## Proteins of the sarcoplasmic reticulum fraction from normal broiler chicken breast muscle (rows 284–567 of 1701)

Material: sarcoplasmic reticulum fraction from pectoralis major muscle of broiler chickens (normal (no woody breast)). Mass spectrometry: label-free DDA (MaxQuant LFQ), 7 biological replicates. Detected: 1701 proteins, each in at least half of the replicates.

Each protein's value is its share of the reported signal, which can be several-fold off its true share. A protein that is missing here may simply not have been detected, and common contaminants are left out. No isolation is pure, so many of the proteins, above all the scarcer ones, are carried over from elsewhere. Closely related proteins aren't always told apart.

VPS13A (Uncharacterized protein) [A0A1D5PJI9]: 0.027%; ACSL1 (AMP-binding domain-containing protein) [Q5F420]: 0.027%; ENTPD2 (Ectonucleoside triphosphate diphosphohydrolase 2) [P79784]: 0.026%; NIPSNAP2 (NIPSNAP domain-containing protein) [F1NZ68]: 0.026%; CHCHD3 (MICOS complex subunit) [A0A1L1RNV8]: 0.026%; ABCB6 (ATP binding cassette subfamily B member 6 (Langereis blood group)) [A0A3Q2UP33]: 0.026%; DDOST (Dolichyl-diphosphooligosaccharide--protein glycosyltransferase 48 kDa subunit) [P48440]: 0.025%; ACTR1A (Uncharacterized protein) [Q5ZM58]: 0.025%; LAMC1 (Laminin subunit gamma 1) [F1NI05]: 0.025%; VIM (Vimentin) [P09654]: 0.025%; RDH14 (Retinol dehydrogenase 14) [F1N970]: 0.025%; VDAC3 (Uncharacterized protein) [A0A1L1RZW1]: 0.025%; HYOU1 (Hypoxia up-regulated protein 1) [Q5ZLK7]: 0.025%; LOC112530976 (FXYD domain-containing ion transport regulator) [A0A3Q2UAY3]: 0.025%; LOC426023 (Poly(rC) binding protein 2) [A0A1D5P893]: 0.025%; GSTM2 (Glutathione S-transferase 2) [P20136]: 0.025%; SLC25A24 (Solute carrier family 25 member 24) [A0A3Q2TTG3]: 0.024%; MYL11 (Myosin regulatory light chain 11) [P02609]: 0.024%; CYB5A (Cytochrome b5) [P00174]: 0.024%; STX2 (t-SNARE coiled-coil homology domain-containing protein) [A0A1D5PY18]: 0.024%; PPIB (Peptidyl-prolyl cis-trans isomerase B) [P24367]: 0.024%; ACAD9 (Uncharacterized protein) [F1NEF6]: 0.024%; SUCLA2 (Succinate--CoA ligase) [Q5F3B9]: 0.023%; AKR1B1 (Aldo_ket_red domain-containing protein) [F1NT57]: 0.023%; RPSA (Small ribosomal subunit protein uS2) [P50890]: 0.023%; ATP6V1A (V-type proton ATPase catalytic subunit A) [Q90647]: 0.023%; STIP1 (Stress induced phosphoprotein 1) [A0A3Q2TXL9]: 0.023%; TMEM43 (Transmembrane protein 43) [E1BUH7]: 0.023%.
CCT3 (T-complex protein 1 subunit gamma) [A0A3Q2UA96]: 0.023%; OLA1 (Obg-like ATPase 1) [Q5ZM25]: 0.022%; PSMA7 (Proteasome subunit alpha type-7) [O13268]: 0.022%; ATL2 (Atlastin GTPase 2) [A0A3Q3ANR7]: 0.022%; NDUFB9 (NADH:ubiquinone oxidoreductase subunit B9) [A0A1D5PNM0]: 0.022%; CCT6 (T-complex protein 1 subunit zeta) [Q5ZJ54]: 0.022%; NDUFC2 (NADH dehydrogenase [ubiquinone] 1 subunit C2) [A0A1D5NUY6]: 0.022%; LOC420860 (Transmembrane protein 14C) [A0A3Q2U7V5]: 0.022%; PHKG1 (Protein kinase domain-containing protein) [F1P5T2]: 0.022%; COX6C (COX6C domain-containing protein) [A0A1D5PN05]: 0.021%; LMAN2 (Lectin, mannose binding 2) [A0A1D5PW25]: 0.021%; RDX (Radixin) [Q9PU45]: 0.021%; GNA13 (G protein subunit alpha 13) [A0A1D5PQE8]: 0.021%; GNAS (GNAS complex locus) [A0A1D5PDG4]: 0.021%; TUBB2A (Tubulin beta-1 chain) [P09203]: 0.021%; HSPA4 (Heat shock protein family A (Hsp70) member 4) [A0A1D5PPF8]: 0.021%; ERLIN2 (ER lipid raft associated 2) [F1NBD0]: 0.021%; LOC112533501 (Uncharacterized protein) [A0A3Q3ALM7]: 0.021%; IDH3A (Isocitrate dehydrogenase) [A0A1L1RX65]: 0.021%; NDUFB8 (NADH dehydrogenase [ubiquinone] 1 beta subcomplex subunit 8, mitochondrial) [Q5ZJW2]: 0.021%; A0A1D5PME9 (Leucine rich repeat containing 15): 0.021%; PM5 (Uncharacterized protein) [A0A1D5PJL7]: 0.021%; APOA4 (Uncharacterized protein) [F6UW59]: 0.021%; GARS (Glycine--tRNA ligase) [Q5ZHR4]: 0.021%; TCP1 (Uncharacterized protein) [Q5ZMG9]: 0.021%; DLST (Lipoyl-binding domain-containing protein) [A0A1D5PQV3]: 0.021%; MYH10 (Nonmuscle myosin heavy chain) [Q789A4]: 0.021%; LNPEP (Leucyl and cystinyl aminopeptidase) [F1NNE7]: 0.021%.
CD99 (Uncharacterized protein) [A0A3Q3A7M3]: 0.02%; PTGES2 (Prostaglandin E synthase 2) [A0A1D5PE83]: 0.02%; CAMK2A (Protein kinase domain-containing protein) [F1P011]: 0.02%; PCMT1 (Protein-L-isoaspartate(D-aspartate) O-methyltransferase) [Q5F3N1]: 0.02%; RYR2 (Ryanodine receptor 2) [F1NLZ9]: 0.02%; NID1 (Nidogen 1) [A0A1D5PJ08]: 0.02%; ACAT1 (Uncharacterized protein) [E1C0Q5]: 0.02%; GATD3A (Uncharacterized protein) [F1NT93]: 0.02%; PSMA2 (Proteasome subunit alpha type) [A0A1D5PHL0]: 0.02%; BZW2 (eIF5-mimic protein 1) [Q5ZL42]: 0.02%; TPT1 (Translationally-controlled tumor protein homolog) [P43347]: 0.02%; STBD1 (Starch binding domain 1) [R4GJM5]: 0.02%; RNH1 (Uncharacterized protein) [Q5ZIY8]: 0.02%; UQCR10 (Uncharacterized protein) [F1NC51]: 0.02%; ASPH (Asp-B-Hydro_N domain-containing protein) [A0A1D5PAN4]: 0.02%; PRNP (Major prion protein homolog) [P27177]: 0.02%; A0A3Q2UNJ2 (Uncharacterized protein): 0.019%; SNTA1 (Syntrophin alpha 1) [A0A1D5NUR5]: 0.019%; NDUFA13 (NADH:ubiquinone oxidoreductase subunit A13) [A0A1D5P179]: 0.019%; NDUFB6 (Uncharacterized protein) [E1BT94]: 0.019%; ME1 (Malic enzyme) [F1P0Y6]: 0.019%; CPM (Peptidase_M14 domain-containing protein) [E1C041]: 0.019%; ALDH1L2 (10-formyltetrahydrofolate dehydrogenase) [F1P130]: 0.019%; TLN2 (Talin 2) [A0A1L1RXT6]: 0.019%; SSR1 (Uncharacterized protein) [F1P4F4]: 0.019%; VAT1 (Vesicle amine transport 1) [A0A3Q2TVY3]: 0.019%; PSMA5 (Proteasome subunit alpha type) [Q5ZJX9]: 0.019%; NDUFB7 (NADH:ubiquinone oxidoreductase subunit B7) [A0A1D5P384]: 0.019%.
NDUFA8 (NADH dehydrogenase [ubiquinone] 1 alpha subcomplex subunit 8) [A0A1D5P3K4]: 0.019%; IQGAP3 (IQ motif containing GTPase activating protein 1) [A0A1D5PIZ8]: 0.018%; CAP1 (Adenylyl cyclase-associated protein) [A0A1D5Q032]: 0.018%; NDUFB10 (NADH:ubiquinone oxidoreductase subunit B10) [E1C6C9]: 0.018%; BSG (Basigin) [P17790]: 0.018%; LAMB1 (Laminin subunit beta-1) [F1NJ23]: 0.018%; CCDC47 (Coiled-coil domain containing 47) [F1NL71]: 0.018%; NACA (NAC-A/B domain-containing protein) [A0A1L1RNL6]: 0.018%; PSMB1 (Proteasome subunit beta) [Q6JLB2]: 0.018%; HK1 (Uncharacterized protein) [F1NZJ2]: 0.018%; MYH1C (Uncharacterized protein) [A0A1D5P525]: 0.018%; MARCKS (Myristoylated alanine-rich C-kinase substrate) [P16527]: 0.018%; A0A1D5NY74 (Asp-B-Hydro_N domain-containing protein): 0.018%; YWHAZ (14-3-3 protein zeta) [Q5ZKC9]: 0.018%; PRPSAP1 (Phosphoribosyl pyrophosphate synthetase associated protein 1) [E1BYN9]: 0.018%; SCARB2 (Scavenger receptor class B member 2) [E1BRR6]: 0.018%; ALDH6A1 (Aldehyde dehydrogenase 6 family member A1) [E1C155]: 0.018%; SGCA (CADG domain-containing protein) [A0A1D5PWU2]: 0.018%; COL6A1 (Collagen alpha-1(VI) chain) [P20785]: 0.018%; FKBP12 (Peptidylprolyl isomerase) [Q90ZG0]: 0.018%; ABCC1 (Multidrug resistance-associated protein 1) [Q5F364]: 0.017%; PSMB5 (Proteasome subunit beta type-5) [P34065]: 0.017%; Galphai3 (G protein alpha subunit) [Q90847]: 0.017%; SNAP23 (Synaptosomal-associated protein) [E1BRL4]: 0.017%; NDUFB4 (NADH dehydrogenase [ubiquinone] 1 beta subcomplex subunit 4) [R4GJH2]: 0.017%; HSD17B10 (Hydroxysteroid 17-beta dehydrogenase 10) [A0A1D5PI87]: 0.017%; MAP1B (Microtubule associated protein 1B) [E1C1Q2]: 0.017%; LUM (Lumican) [P51890]: 0.017%.
TXN (Thioredoxin) [P08629]: 0.017%; IDH3B (Isocitrate dehydrogenase) [A0A1D5P9I3]: 0.017%; PSMA1 (Proteasome subunit alpha type-1) [O42265]: 0.017%; BCAP29 (Uncharacterized protein) [E1C310]: 0.017%; CD81 (Tetraspanin) [F1NW06]: 0.017%; ANPEP (Aminopeptidase Ey) [O57579]: 0.017%; CTSD (Cathepsin D) [Q05744]: 0.016%; EEF1B (Elongation factor 1-beta) [Q9YGQ1]: 0.016%; ESD (S-formylglutathione hydrolase) [E1BXC2]: 0.016%; P01875 (Ig mu chain C region): 0.016%; GNAI1 (Guanine nucleotide-binding protein G(i) subunit alpha-1) [E1BXS2]: 0.016%; CCT5 (Uncharacterized protein) [Q5F411]: 0.016%; LRP1 (Low-density lipoprotein receptor-related protein 1) [P98157]: 0.016%; AP2A2 (AP-2 complex subunit alpha) [A0A1D5NV94]: 0.016%; NPEPL1 (Aminopeptidase like 1) [F1NSZ4]: 0.016%; PSMD11 (PCI domain-containing protein) [F1NPA2]: 0.016%; CNDP2 (M20_dimer domain-containing protein) [F1P463]: 0.016%; CAPN5 (Calpain 5) [A0A1D5PFI2]: 0.016%; RPS3 (KH type-2 domain-containing protein) [F1NPA9]: 0.016%; NDUFS8 (NADH:ubiquinone oxidoreductase core subunit S8) [A0A1D5PE41]: 0.016%; A0A3Q2UG28 (Uncharacterized protein): 0.016%; BLMH (Bleomycin hydrolase) [P87362]: 0.015%; ANO5 (Anoctamin) [F1NN74]: 0.015%; EPRS (Bifunctional glutamate/proline--tRNA ligase) [A0A3Q2TSP8]: 0.015%; COQ9 (Ubiquinone biosynthesis protein) [F1P310]: 0.015%; ERP29 (Endoplasmic reticulum resident protein 29) [F1NRM8]: 0.015%; AHCY (Adenosylhomocysteinase) [A0A1D5PNB8]: 0.015%; ANXA5 (Annexin A5) [P17153]: 0.015%.
RTN2 (Reticulon) [A0A3Q2UF33]: 0.015%; EEF1D (Eukaryotic translation elongation factor 1 delta) [A0A1D5PPL7]: 0.015%; SLC37A4 (Solute carrier family 37 member 4) [F1NTH9]: 0.015%; NDUFS6 (NADH:ubiquinone oxidoreductase subunit S6) [E1BQN0]: 0.015%; BDH1 (D-beta-hydroxybutyrate dehydrogenase, mitochondrial) [Q5ZJZ5]: 0.015%; KPNB1 (Karyopherin subunit beta 1) [A0A1D5P1W7]: 0.015%; PSMA4 (Proteasome subunit alpha type) [F1NC02]: 0.015%; DSTN (Destrin) [P18359]: 0.015%; CG-16 (16 kDa beta-galactoside-binding lectin) [P23668]: 0.015%; ALDH9A1 (Aldehyde dehydrogenase 9 family member A1) [F1NMN7]: 0.015%; CRAT (Carnitine O-acetyltransferase) [A0A1D5Q004]: 0.015%; RAB18 (Ras-related protein Rab-18) [Q5ZLG1]: 0.014%; GAMT (RMT2 domain-containing protein) [A0A1D5P3Q3]: 0.014%; NPTN (Uncharacterized protein) [F1NI46]: 0.014%; PTGFRN (Prostaglandin F2 receptor inhibitor) [F1NTD7]: 0.014%; APOO (MICOS complex subunit) [F1NNV7]: 0.014%; CACNG1 (Voltage-dependent calcium channel gamma-1 subunit) [F1NC88]: 0.014%; NAPG (NSF attachment protein gamma) [E1BWS2]: 0.014%; TMEM182 (Transmembrane protein 182) [A0A1D5NY17]: 0.014%; LRPPRC (Leucine rich pentatricopeptide repeat containing) [F1NGU3]: 0.014%; COPS4 (PCI domain-containing protein) [Q5ZJV0]: 0.014%; KRAS (Uncharacterized protein) [A0A1D5NY37]: 0.014%; PFKP (ATP-dependent 6-phosphofructokinase) [Q5ZHU4]: 0.014%; WDR1 (WD repeat-containing protein 1) [A0A1D5PS16]: 0.014%; ETFA (ETF domain-containing protein) [A0A1D5PC99]: 0.014%; PSMC2 (AAA domain-containing protein) [Q5ZMB8]: 0.014%; METTL7A (Methyltransferase like 7A) [A0A1D5PA28]: 0.014%; LAMA4 (Laminin subunit alpha 4) [F1NSZ5]: 0.014%.
MT-ND5 (NADH-ubiquinone oxidoreductase chain 5) [P18940]: 0.014%; AKR7A2 (Aldo-keto reductase family 7 like (gene/pseudogene)) [F1P331]: 0.014%; tcp-1 (T-complex protein 1 subunit delta) [Q9I8D6]: 0.014%; CD36 (Uncharacterized protein) [F1NER9]: 0.014%; CLTCL1 (Clathrin heavy chain) [A0A1D5PAU8]: 0.014%; A0A1D5NXV3 (Aspartate beta-hydroxylase): 0.014%; PBEF1 (Nicotinamide phosphoribosyltransferase) [Q58I02]: 0.014%; ARL8B (ADP ribosylation factor like GTPase 8B) [F1P0Z7]: 0.013%; BHMT2 (Hcy-binding domain-containing protein) [E1BSH9]: 0.013%; MT-ATP8 (ATP synthase F(0) complex subunit 8) [P14093]: 0.013%; ARHGDIA (Uncharacterized protein) [F1P3P3]: 0.013%; ACADL (Uncharacterized protein) [F1NC38]: 0.013%; NDUFA6 (NADH dehydrogenase [ubiquinone] 1 alpha subcomplex subunit 6) [A0A1D5P4B1]: 0.013%; A2ML4 (Uncharacterized protein) [F1NK40]: 0.013%; ANO10 (Anoctamin) [A0A1D5P0N6]: 0.013%; SOD1 (Superoxide dismutase [Cu-Zn]) [P80566]: 0.013%; GNA11 (Guanine nucleotide-binding protein G11 alpha-subunit) [Q71RI7]: 0.013%; LY75 (Uncharacterized protein) [A0A3Q2U460]: 0.013%; IDH1 (Isocitrate dehydrogenase) [F1NPG2]: 0.013%; LOC107051050 (Uncharacterized protein) [A0A3Q2UF40]: 0.013%; PSMD1 (26S proteasome non-ATPase regulatory subunit 1) [Q5F418]: 0.013%; CKB (Creatine kinase B-type) [P05122]: 0.013%; PSMA6 (Proteasome subunit alpha type) [F1NEQ6]: 0.013%; AKAP7 (A-kinase anchoring protein 7) [A0A3Q2U0B8]: 0.013%; PDCD6 (Programmed cell death 6) [F1NHD8]: 0.013%; ECI1 (Uncharacterized protein) [A0A1D5PU43]: 0.013%; MANF (Mesencephalic astrocyte derived neurotrophic factor) [E1C9J2]: 0.013%; MYOF (Uncharacterized protein) [A0A1D5NT41]: 0.013%.
SMYD1 (Uncharacterized protein) [A0A1L1RPT1]: 0.013%; NCLN (BOS complex subunit NCLN) [Q5ZJH2]: 0.013%; NDUFA2 (NADH dehydrogenase [ubiquinone] 1 alpha subcomplex subunit 2) [A0A1D5NVM2]: 0.012%; DNAJB4 (DnaJ heat shock protein family (Hsp40) member B4) [F1NKV0]: 0.012%; ITGAV (Integrin alpha-V) [P26008]: 0.012%; ST13 (Hsc70-interacting protein) [Q5ZLF0]: 0.012%; ACTN1 (Alpha-actinin-1) [P05094]: 0.012%; SEPTIN2 (Septin-2) [Q5ZMH1]: 0.012%; PSMC3 (AAA domain-containing protein) [Q5ZIT7]: 0.012%; RACK1 (Small ribosomal subunit protein RACK1) [P63247]: 0.012%; PSMC5 (AAA domain-containing protein) [F1NU79]: 0.012%; RPS3A (40S ribosomal protein S3a) [F2Z4K7]: 0.012%; ERP44 (Endoplasmic reticulum protein 44) [E1BSL7]: 0.012%; PTPRC (Uncharacterized protein) [A0A1D5P441]: 0.012%; ALDH3A2 (Aldehyde dehydrogenase) [F1NH33]: 0.012%; COL6A2 (Collagen alpha-2(VI) chain) [P15988]: 0.012%; NDUFA12 (NADH dehydrogenase [ubiquinone] 1 alpha subcomplex subunit 12) [F1NW95]: 0.012%; TPM3 (Uncharacterized protein) [Q5ZLJ7]: 0.012%; UGDH (UDP-glucose 6-dehydrogenase) [Q5F3T9]: 0.012%; USMG5 (Uncharacterized protein) [A0A1D5NVY0]: 0.012%; PSMA3 (Proteasome subunit alpha type) [Q5ZLI2]: 0.012%; TMEM38B (Transmembrane protein 38B) [A0A1D5P3Q2]: 0.012%; P09653 (Tubulin beta-5 chain): 0.012%; DNAJC3 (DnaJ homolog subfamily C member 3) [Q5ZI13]: 0.012%; PDK3 (Protein-serine/threonine kinase) [Q5ZLT2]: 0.012%; STIM1 (SAM domain-containing protein) [A0A1D5NWP2]: 0.012%; S100A11 (Protein S100-A11) [P24479]: 0.012%; CHMP4B (Charged multivesicular body protein 4b) [Q5ZHP5]: 0.012%.
GLRX3 (Uncharacterized protein) [F1NNP6]: 0.012%; SAMM50 (POTRA domain-containing protein) [E1C8A2]: 0.012%; NDUFA7 (Uncharacterized protein) [E1C645]: 0.012%; SLC25A13 (Uncharacterized protein) [Q5ZIF4]: 0.011%, detected in 6 of 7; FBN1 (Fibrillin 1) [F1NII7]: 0.011%; NUCB2 (Uncharacterized protein) [F1NGB1]: 0.011%; C19orf70 (MICOS complex subunit MIC13) [A0A3Q2U8C2]: 0.011%; LSAMP (Limbic system-associated membrane protein) [Q98919]: 0.011%; GATD3AL1 (Putative glutamine amidotransferase like class 1 domain containing 3A-like1) [E1BQD1]: 0.011%; COX7B (Uncharacterized protein) [F1NL83]: 0.011%, detected in 5 of 7; AARS (AA_TRNA_LIGASE_II_ALA domain-containing protein) [F1P5J5]: 0.011%; ACY1 (M20_dimer domain-containing protein) [A0A1D5PAU7]: 0.011%; DCTN2 (Dynactin subunit 2) [Q9PTG6]: 0.011%; MYO1C (Unconventional myosin-Ic) [Q5ZLA6]: 0.011%; SRPRB (Uncharacterized protein) [Q5ZJA5]: 0.011%; SFXN3 (Sidoreflexin) [A0A3Q2U0F7]: 0.011%; NDUFS7 (NADH:ubiquinone oxidoreductase core subunit S7) [F1NYM3]: 0.011%; LRRC8C (Leucine rich repeat containing 8 VRAC subunit C) [E1C957]: 0.011%; RCN1 (Uncharacterized protein) [E1BXF4]: 0.011%; PSMD13 (26S proteasome non-ATPase regulatory subunit 13) [P84169]: 0.011%; NDUFS5 (NADH:ubiquinone oxidoreductase subunit S5) [E1C5D2]: 0.011%; ATP6V1B (V-type proton ATPase subunit B) [P49712]: 0.011%; UNC45B (Unc-45 myosin chaperone B) [F1NVB3]: 0.011%; ERGIC1 (Endoplasmic reticulum-golgi intermediate compartment 1) [E1C2I3]: 0.011%; LMAN2L (Lectin, mannose binding 2 like) [A0A3Q3A395]: 0.011%; THY1 (Thy-1 membrane glycoprotein) [Q07212]: 0.011%; PREP (Uncharacterized protein) [F1NUS2]: 0.011%; ATIC (Bifunctional purine biosynthesis protein ATIC) [P31335]: 0.011%.
COQ8A (ABC1 domain-containing protein) [F1NGM2]: 0.011%; FDPS (Farnesyl pyrophosphate synthase) [P08836]: 0.011%; FKBP12.6 (Peptidylprolyl isomerase) [Q8QGU2]: 0.011%; PCMT1L (Protein-L-isoaspartate O-methyltransferase) [A0A1D5PTS6]: 0.01%; POPDC1 (Popeye domain-containing protein 1) [Q9DG23]: 0.01%; HACD1 (Very-long-chain (3R)-3-hydroxyacyl-CoA dehydratase) [F1NL16]: 0.01%; PSMD3 (PCI domain-containing protein) [A0A1D5NXL7]: 0.01%; RPL7 (Large ribosomal subunit protein uL30) [Q5ZJ56]: 0.01%; HHATL (Uncharacterized protein) [E1C1S6]: 0.01%; RCN2 (Uncharacterized protein) [A0A1D5P5X1]: 0.01%; KLHL40 (Kelch like family member 40) [E1C1U8]: 0.01%; PSMB3 (Proteasome subunit beta) [E1BYW9]: 0.01%; POPDC2 (Uncharacterized protein) [A0A1L1RZK8]: 0.01%; LOC107049991 (EH domain containing 2) [A0A1D5PH79]: 0.01%; A0A3Q2UHW3 (Guanine nucleotide-binding protein subunit gamma): 0.01%; NDUFA4 (Uncharacterized protein) [R4GGZ2]: 0.01%; PRELP (Proline and arginine rich end leucine rich repeat protein) [A0A1D5PAN0]: 0.01%; RRAS (Uncharacterized protein) [Q5ZIW8]: 0.01%; PSMD14 (MPN domain-containing protein) [E1C6N0]: 0.01%; RPL7A (Large ribosomal subunit protein eL8) [P32429]: 0.01%; LOC769729 (Uncharacterized protein) [A0A3Q2U753]: 0.01%; ADH4 (S-(hydroxymethyl)glutathione dehydrogenase) [F1NI89]: 0.01%; FLNB (Uncharacterized protein) [A0A3Q2U9M2]: 0.01%; CLTB (Clathrin light chain) [A0A1D5PL88]: 0.01%; RAB5C (Ras-related protein Rab-5C) [Q98932]: 0.01%; NEGR1 (Neuronal growth regulator 1) [Q9W6V2]: 0.01%; RPS4 (Small ribosomal subunit protein eS4) [P47836]: 0.01%; RPLP0 (Large ribosomal subunit protein uL10) [P47826]: 0.01%.
SDCBP (Uncharacterized protein) [Q5ZHM8]: 0.01%; YWHAQ (14-3-3 protein theta) [Q5ZMD1]: 0.0099%; RPS8 (40S ribosomal protein S8) [F1NB02]: 0.0099%; PC (Lipoyl-binding domain-containing protein) [A0A3Q2U983]: 0.0099%.